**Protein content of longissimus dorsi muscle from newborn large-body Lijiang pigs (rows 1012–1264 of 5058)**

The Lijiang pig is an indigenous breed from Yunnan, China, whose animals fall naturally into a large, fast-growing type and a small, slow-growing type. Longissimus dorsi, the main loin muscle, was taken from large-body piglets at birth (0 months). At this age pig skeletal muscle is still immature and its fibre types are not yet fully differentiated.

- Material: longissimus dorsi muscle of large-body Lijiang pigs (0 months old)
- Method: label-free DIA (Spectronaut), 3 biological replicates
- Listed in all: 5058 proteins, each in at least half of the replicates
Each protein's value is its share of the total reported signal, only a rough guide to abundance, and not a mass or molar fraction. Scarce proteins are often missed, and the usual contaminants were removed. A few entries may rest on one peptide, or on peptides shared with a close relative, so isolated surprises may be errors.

| rank | gene or accession | protein | share (ppm) |
| --- | --- | --- | --- |
| 1012 | CTSD | cathepsin D | 120 |
| 1013 | TMOD2 | tropomodulin 2 | 120 |
| 1014 | LMOD2 | leiomodin 2 | 120 |
| 1015 | PSMD7 | proteasome 26S subunit, non-ATPase 7 | 120 |
| 1016 | ENSSSCP00000075096.1 |  | 120 |
| 1017 | SPAG8 | sperm associated antigen 8 | 120 |
| 1018 | SH3BGRL3 | SH3 domain binding glutamate rich protein like 3 | 120 |
| 1019 | KYAT3 | kynurenine aminotransferase 3 | 120 |
| 1020 | PLN | Phospholamban | 120 |
| 1021 | PSME1 | proteasome activator subunit 1 | 120 |
| 1022 | COQ7 | coenzyme Q7, hydroxylase | 120 |
| 1023 | TM7SF2 | transmembrane 7 superfamily member 2 | 120 |
| 1024 | NDUFS5 | NADH:ubiquinone oxidoreductase subunit S5 | 120 |
| 1025 | PEG10 |  | 120 |
| 1026 | ACOT9 | acyl-CoA thioesterase 9 | 120 |
| 1027 | TOMM40 | translocase of outer mitochondrial membrane 40 | 120 |
| 1028 | NQO2 | N-ribosyldihydronicotinamide:quinone reductase 2 | 120 |
| 1029 | NME3 | NME/NM23 nucleoside diphosphate kinase 3 | 120 |
| 1030 | RPL23 | Large ribosomal subunit protein uL14 | 120 |
| 1031 | ENSSSCP00000068542.1 |  | 120 |
| 1032 | TOMM70 | translocase of outer mitochondrial membrane 70 | 120 |
| 1033 | ITIH3 | inter-alpha-trypsin inhibitor heavy chain 3 | 120 |
| 1034 | PSMD4 | proteasome 26S subunit ubiquitin receptor, non-ATPase 4 | 120 |
| 1035 | APMAP | adipocyte plasma membrane associated protein | 120 |
| 1036 | PYCR1 | pyrroline-5-carboxylate reductase 1 | 120 |
| 1037 | CTSB | Cathepsin B | 120 |
| 1038 | FARSA | phenylalanyl-tRNA synthetase subunit alpha | 120 |
| 1039 | TXNL1 | thioredoxin like 1 | 120 |
| 1040 | EFHD2 | EF-hand domain family member D2 | 120 |
| 1041 | CORO1B | coronin 1B | 120 |
| 1042 | IPO5 | importin 5 | 120 |
| 1043 | EIF3F | eukaryotic translation initiation factor 3 subunit F | 120 |
| 1044 | ENSSSCP00000043342.1 |  | 120 |
| 1045 | ACTR3 | actin related protein 3 | 120 |
| 1046 | PPP3R1 | protein phosphatase 3 regulatory subunit B, alpha | 120 |
| 1047 | ARCN1 | archain 1 | 120 |
| 1048 | LRRC20 | leucine rich repeat containing 20 | 120 |
| 1049 | ENSSSCP00000079413.1 |  | 120 |
| 1050 | DNAJA4 | DnaJ heat shock protein family (Hsp40) member A4 | 120 |
| 1051 | CFB | Complement factor B | 120 |
| 1052 | IPO7 | importin 7 | 120 |
| 1053 | ARPC2 | actin related protein 2/3 complex subunit 2 | 120 |
| 1054 | COL6A6 | collagen type VI alpha 6 chain | 120 |
| 1055 | LNPEP | leucyl and cystinyl aminopeptidase | 120 |
| 1056 | PCCA | propionyl-CoA carboxylase subunit alpha | 120 |
| 1057 | MAPK3 | mitogen-activated protein kinase 3 | 120 |
| 1058 | RCN2 | reticulocalbin 2 | 120 |
| 1059 | ENSSSCP00000052685.1 | NADH:ubiquinone oxidoreductase core subunit S7 | 120 |
| 1060 | PSMB2 | proteasome 20S subunit beta 2 | 120 |
| 1061 | GDI1 | GDP dissociation inhibitor 1 | 120 |
| 1062 | SRSF3 | serine and arginine rich splicing factor 3 | 120 |
| 1063 | SF1 | splicing factor 1 | 120 |
| 1064 | RRAS | RAS related | 120 |
| 1065 | LARS2 | leucyl-tRNA synthetase 2, mitochondrial | 110 |
| 1066 | BCAT2 | branched chain amino acid transaminase 2 | 110 |
| 1067 | CTTN | cortactin | 110 |
| 1068 | DCTN1 | Dynactin subunit 1 | 110 |
| 1069 | API5 | apoptosis inhibitor 5 | 110 |
| 1070 | CAPZA1 | capping actin protein of muscle Z-line subunit alpha 1 | 110 |
| 1071 | RUVBL2 | RuvB like AAA ATPase 2 | 110 |
| 1072 | COL18A1 | collagen type XVIII alpha 1 chain | 110 |
| 1073 | ENSSSCP00000010888.3 |  | 110 |
| 1074 | TXNDC5 | thioredoxin domain containing 5 | 110 |
| 1075 | H1-10 | H1.10 linker histone | 110 |
| 1076 | COPE | COPI coat complex subunit epsilon | 110 |
| 1077 | NAMPT | Nicotinamide phosphoribosyltransferase | 110 |
| 1078 | PGLS | 6-phosphogluconolactonase | 110 |
| 1079 | DAP | death associated protein | 110 |
| 1080 | COPS4 | COP9 signalosome complex subunit 4 | 110 |
| 1081 | ENSSSCP00000076662.1 | late endosomal/lysosomal adaptor, MAPK and MTOR activator 4 | 110 |
| 1082 | NDUFA7 | NADH:ubiquinone oxidoreductase subunit A7 | 110 |
| 1083 | ANKRD31 | ankyrin repeat domain 31 | 110 |
| 1084 | ENSSSCP00000041408.2 |  | 110 |
| 1085 | ISOC1 | isochorismatase domain containing 1 | 110 |
| 1086 | IVD | isovaleryl-CoA dehydrogenase | 110 |
| 1087 | FKBP5 | FKBP prolyl isomerase 5 | 110 |
| 1088 | SUGT1 | SGT1 homolog, MIS12 kinetochore complex assembly cochaperone | 110 |
| 1089 | MT-CO3 | Cytochrome c oxidase subunit 3 | 110 |
| 1090 | LUC7L3 | LUC7 like 3 pre-mRNA splicing factor | 110 |
| 1091 | FBP2 | fructose-bisphosphatase 2 | 110 |
| 1092 | ENSSSCP00000021825.3 |  | 110 |
| 1093 | PSMC4 | proteasome 26S subunit, ATPase 4 | 110 |
| 1094 | SNX3 | sorting nexin 3 | 110 |
| 1095 | PFDN1 | prefoldin subunit 1 | 110 |
| 1096 | PSMD13 | proteasome 26S subunit, non-ATPase 13 | 110 |
| 1097 | TMX1 | thioredoxin related transmembrane protein 1 | 110 |
| 1098 | ADD3 | adducin 3 | 110 |
| 1099 | PABPC1 | poly(A) binding protein cytoplasmic 1 | 110 |
| 1100 | DNM1L | dynamin 1 like | 110 |
| 1101 | MACROH2A1 | macroH2A.1 histone | 110 |
| 1102 | CAMK2D | calcium/calmodulin dependent protein kinase II delta | 110 |
| 1103 | DDX24 | DEAD-box helicase 24 | 110 |
| 1104 | GNG10 | G protein subunit gamma 10 | 110 |
| 1105 | FBLN1 | fibulin 1 | 110 |
| 1106 | PFDN6 | prefoldin subunit 6 | 110 |
| 1107 | YBX3 | Y-box binding protein 3 | 110 |
| 1108 | CNN3 | calponin 3 | 110 |
| 1109 | ENSSSCP00000008758.6 |  | 110 |
| 1110 | SHMT2 | serine hydroxymethyltransferase 2 | 110 |
| 1111 | SMTNL2 | smoothelin like 2 | 110 |
| 1112 | IMPDH2 | glutamine rich 1 | 110 |
| 1113 | GSTZ1 | glutathione S-transferase zeta 1 | 110 |
| 1114 | TRDN | triadin | 110 |
| 1115 | RPL28 | ribosomal protein L28 | 110 |
| 1116 | ENSSSCP00000036172.2 |  | 110 |
| 1117 | HSD17B4 | hydroxysteroid 17-beta dehydrogenase 4 | 110 |
| 1118 | RCC1L | RCC1 like | 110 |
| 1119 | PSMD1 | proteasome 26S subunit, non-ATPase 1 | 110 |
| 1120 | DYNLRB2 | dynein light chain roadblock-type 2 | 110 |
| 1121 | PHKA2 | phosphorylase kinase regulatory subunit alpha 2 | 110 |
| 1122 | ENSSSCP00000013880.3 | reticulon 3 | 110 |
| 1123 | EIF3E | eukaryotic translation initiation factor 3 subunit E | 110 |
| 1124 | PPP3CB | protein phosphatase 3 catalytic subunit beta | 110 |
| 1125 | PMP2 | Myelin P2 protein | 110 |
| 1126 | GYG1 | glycogenin 1 | 110 |
| 1127 | ENSSSCP00000038357.3 |  | 110 |
| 1128 | SETD7 | SET domain containing 7, histone lysine methyltransferase | 110 |
| 1129 | OLA1 | Obg like ATPase 1 | 110 |
| 1130 | TPD52L2 | TPD52 like 2 | 110 |
| 1131 | TIMM44 | translocase of inner mitochondrial membrane 44 | 110 |
| 1132 | ENSSSCP00000045131.3 | LIM domain binding 3 | 110 |
| 1133 | WFS1 | wolframin ER transmembrane glycoprotein | 110 |
| 1134 | HCFC1 | host cell factor C1 | 110 |
| 1135 | ACTR1A | actin related protein 1A | 110 |
| 1136 | NFIX | nuclear factor I X | 110 |
| 1137 | DNM2 | dynamin 2 | 110 |
| 1138 | BDH2 | 3-hydroxybutyrate dehydrogenase 2 | 110 |
| 1139 | LGALSL | galectin like | 110 |
| 1140 | GNAI3 | G protein subunit alpha i3 | 110 |
| 1141 | CRYZ | crystallin zeta | 100 |
| 1142 | ENSSSCP00000071910.1 |  | 100 |
| 1143 | ENSSSCP00000019511.4 | profilin 2 | 100 |
| 1144 | ERLIN2 | ER lipid raft associated 2 | 100 |
| 1145 | GARS1 | glycyl-tRNA synthetase 1 | 100 |
| 1146 | BLMH | bleomycin hydrolase | 100 |
| 1147 | MYBPH | myosin binding protein H | 100 |
| 1148 | BZW2 | basic leucine zipper and W2 domains 2 | 100 |
| 1149 | EIF4E | eukaryotic translation initiation factor 4E | 100 |
| 1150 | ALDH2 | Aldehyde dehydrogenase, mitochondrial | 100 |
| 1151 | ENSSSCP00000029022.2 |  | 100 |
| 1152 | SERPINF2 | serpin family F member 2 | 100 |
| 1153 | H2AX | H2A.X variant histone | 100 |
| 1154 | ENSSSCP00000050393.2 |  | 100 |
| 1155 | TBCA | tubulin folding cofactor A | 100 |
| 1156 | MIF | Macrophage migration inhibitory factor | 100 |
| 1157 | PSMD14 | proteasome 26S subunit, non-ATPase 14 | 100 |
| 1158 | KHDRBS1 | KH RNA binding domain containing, signal transduction associated 1 | 100 |
| 1159 | ENSSSCP00000012199.2 | signal peptidase complex subunit 1 | 100 |
| 1160 | HMGA1 | high mobility group AT-hook 1 | 100 |
| 1161 | ENSSSCP00000013250.3 | SH3 domain binding glutamate rich protein like | 100 |
| 1162 | MACROH2A2 | macroH2A.2 histone | 100 |
| 1163 | LSM7 | LSM7 homolog, U6 small nuclear RNA and mRNA degradation associated | 100 |
| 1164 | PPA1 | inorganic pyrophosphatase 1 | 100 |
| 1165 | TPM2 | tropomyosin 2 | 100 |
| 1166 | PTPA | protein phosphatase 2 phosphatase activator | 100 |
| 1167 | NFIC | nuclear factor I C | 100 |
| 1168 | NAP1L1 | nucleosome assembly protein 1 like 1 | 100 |
| 1169 | RBM8A | RNA binding motif protein 8A | 100 |
| 1170 | TRIM55 | tripartite motif containing 55 | 100 |
| 1171 | PSMD9 | proteasome 26S subunit, non-ATPase 9 | 100 |
| 1172 | NDUFA6 | NADH:ubiquinone oxidoreductase subunit A6 | 100 |
| 1173 | RHOA | ras homolog family member A | 100 |
| 1174 | EIF4B | eukaryotic translation initiation factor 4B | 100 |
| 1175 | TST | thiosulfate sulfurtransferase | 100 |
| 1176 | COL4A2 | collagen type IV alpha 2 chain | 100 |
| 1177 | PSMB3 | proteasome 20S subunit beta 3 | 100 |
| 1178 | PAK2 | p21 (RAC1) activated kinase 2 | 100 |
| 1179 | PPIF | peptidylprolyl isomerase F | 100 |
| 1180 | ENSSSCP00000009534.5 |  | 100 |
| 1181 | ENSSSCP00000002115.2 | SEC23 homolog A, COPII coat complex component | 100 |
| 1182 | PSMA3 | proteasome 20S subunit alpha 3 | 100 |
| 1183 | PUF60 | poly(U) binding splicing factor 60 | 99 |
| 1184 | PRPF19 | pre-mRNA processing factor 19 | 99 |
| 1185 | ALDH4A1 | aldehyde dehydrogenase 4 family member A1 | 99 |
| 1186 | SYNCRIP | synaptotagmin binding cytoplasmic RNA interacting protein | 99 |
| 1187 | MLEC | malectin | 99 |
| 1188 | ENSSSCP00000019428.2 | RNA binding motif protein 3 | 99 |
| 1189 | CZIB | CXXC motif containing zinc binding protein | 99 |
| 1190 | GSPT1 | G1 to S phase transition 1 | 99 |
| 1191 | ATAD3A | ATPase family AAA domain containing 3A | 99 |
| 1192 | B2M | Beta-2-microglobulin | 99 |
| 1193 | PMPCA | peptidase, mitochondrial processing subunit alpha | 99 |
| 1194 | RPL22 | Large ribosomal subunit protein eL22 | 98 |
| 1195 | PPP2R1B | protein phosphatase 2 scaffold subunit Abeta | 98 |
| 1196 | TRIM28 | tripartite motif containing 28 | 98 |
| 1197 | UFM1 | ubiquitin fold modifier 1 | 98 |
| 1198 | MT-ND2 | NADH-ubiquinone oxidoreductase chain 2 | 98 |
| 1199 | RHEB | Ras homolog, mTORC1 binding | 98 |
| 1200 | DYNLL1 | dynein light chain LC8-type 1 | 98 |
| 1201 | EIF3G | eukaryotic translation initiation factor 3 subunit G | 98 |
| 1202 | PSMD5 | proteasome 26S subunit, non-ATPase 5 | 98 |
| 1203 | MBP | myelin basic protein | 98 |
| 1204 | SEPTIN7 | septin 7 | 98 |
| 1205 | FAU | synoviolin 1 | 98 |
| 1206 | NHLRC2 | NHL repeat containing 2 | 98 |
| 1207 | DEF6 | DEF6 guanine nucleotide exchange factor | 97 |
| 1208 | ARPP19 | cAMP-regulated phosphoprotein 19 | 97 |
| 1209 | FGG | fibrinogen gamma chain | 97 |
| 1210 | SGTA | small glutamine rich tetratricopeptide repeat co-chaperone alpha | 97 |
| 1211 | XIRP2 | xin actin binding repeat containing 2 | 97 |
| 1212 | PFDN5 | MYG1 exonuclease | 96 |
| 1213 | TAF15 | TATA-box binding protein associated factor 15 | 96 |
| 1214 | ENSSSCP00000041317.1 | small nuclear ribonucleoprotein polypeptide B2 | 96 |
| 1215 | IQGAP1 | IQ motif containing GTPase activating protein 1 | 96 |
| 1216 | GPS1 | G protein pathway suppressor 1 | 96 |
| 1217 | PPP1R12B | protein phosphatase 1 regulatory subunit 12B | 96 |
| 1218 | PKIA | cAMP-dependent protein kinase inhibitor alpha | 96 |
| 1219 | PCCB | Propionyl-CoA carboxylase beta chain, mitochondrial | 96 |
| 1220 | FKBP4 | FKBP prolyl isomerase 4 | 96 |
| 1221 | MECR | mitochondrial trans-2-enoyl-CoA reductase | 95 |
| 1222 | PRX | periaxin | 95 |
| 1223 | NEXN | nexilin F-actin binding protein | 95 |
| 1224 | CD34 | CD34 molecule | 95 |
| 1225 | VTN | vitronectin | 95 |
| 1226 | ACTN3 | actinin alpha 3 | 95 |
| 1227 | KDM3B | lysine demethylase 3B | 95 |
| 1228 | CPT2 | carnitine palmitoyltransferase 2 | 95 |
| 1229 | PRPH | peripherin | 95 |
| 1230 | ENSSSCP00000027828.2 |  | 94 |
| 1231 | CYB5A | Cytochrome b5 | 94 |
| 1232 | GNA11 | G protein subunit alpha 11 | 94 |
| 1233 | SEPTIN8 | septin 8 | 94 |
| 1234 | ENSSSCP00000029121.3 |  | 94 |
| 1235 | ANXA7 | annexin A7 | 93 |
| 1236 | AP1G1 | adaptor related protein complex 1 subunit gamma 1 | 93 |
| 1237 | ARL8A | ADP ribosylation factor like GTPase 8A | 93 |
| 1238 | MAP2K3 | mitogen-activated protein kinase kinase 3 | 93 |
| 1239 | ATP2B1 | ATPase plasma membrane Ca2+ transporting 1 | 93 |
| 1240 | ENSSSCP00000035066.2 | RNA binding motif protein 24 | 93 |
| 1241 | NUTF2 | nuclear transport factor 2 | 93 |
| 1242 | SEPHS1 | selenophosphate synthetase 1 | 93 |
| 1243 | SBDS | SBDS ribosome maturation factor | 93 |
| 1244 | DNAJB1 | DnaJ heat shock protein family (Hsp40) member B1 | 93 |
| 1245 | PAFAH1B3 | platelet activating factor acetylhydrolase 1b catalytic subunit 3 | 93 |
| 1246 | CLUH | clustered mitochondria homolog | 92 |
| 1247 | PABPN1 | poly(A) binding protein nuclear 1 | 92 |
| 1248 | ACTR1B | actin related protein 1B | 92 |
| 1249 | CMYA5 | cardiomyopathy associated 5 | 92 |
| 1250 | APOA4 | apolipoprotein A4 | 92 |
| 1251 | CRPPA | CDP-L-ribitol pyrophosphorylase A | 92 |
| 1252 | AGO2 | argonaute RISC catalytic component 2 | 92 |
| 1253 | CEP290 | centrosomal protein 290 | 92 |
| 1254 | ISYNA1 | inositol-3-phosphate synthase 1 | 91 |
| 1255 | CD2BP2 | CD2 cytoplasmic tail binding protein 2 | 91 |
| 1256 | SEC61A2 | SEC61 translocon subunit alpha 2 | 91 |
| 1257 | CD47 | CD47 molecule | 91 |
| 1258 | ATP2B4 | ATPase plasma membrane Ca2+ transporting 4 | 91 |
| 1259 | CYB5R1 | cytochrome b5 reductase 1 | 91 |
| 1260 | ENSSSCP00000040937.2 | dynein light chain roadblock-type 1 | 91 |
| 1261 | AKT2 | AKT serine/threonine kinase 2 | 91 |
| 1262 | ENSSSCP00000003537.3 |  | 91 |
| 1263 | FAM180B | family with sequence similarity 180 member B | 91 |
| 1264 | CAB39 | calcium binding protein 39 | 91 |